## Caenorhabditis elegans otub-3, OTUBain deubiquitylating protease homolog [F5GU86]

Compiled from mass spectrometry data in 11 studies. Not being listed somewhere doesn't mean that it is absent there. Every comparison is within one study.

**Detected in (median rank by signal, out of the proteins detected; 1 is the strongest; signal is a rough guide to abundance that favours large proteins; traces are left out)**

- whole organism	rank 2300 of 4900 (3 studies, 1800 to 3000)
- whole animal	rank 2400 of 4700 (2 studies, 2000 to 2800)
- whole body	rank 2800 of 5100 (3 studies, 2500 to 3100)

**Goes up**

- added Hsp16.2 vs no added chaperone, in insoluble fraction of lysate from non-synchronized hsp-17 deletion Caenorhabditis elegans heated at 37 °C: 2.7x (n=4)
- day 15 vs day 1 of adulthood, wild type, in whole adult C. elegans worms: 1.7x (n=4)
- adult day 12 vs adult day 2, both control RNAi, in whole adult Caenorhabditis elegans worms fed E. coli HT115: 1.5x (n=5)
- 200 µg/mL silica nanoparticles vs water mock control, in whole 4-day-old adult Caenorhabditis elegans EG1285 unc-47p::GFP GABAergic reporter worms: 1.7x (n=6)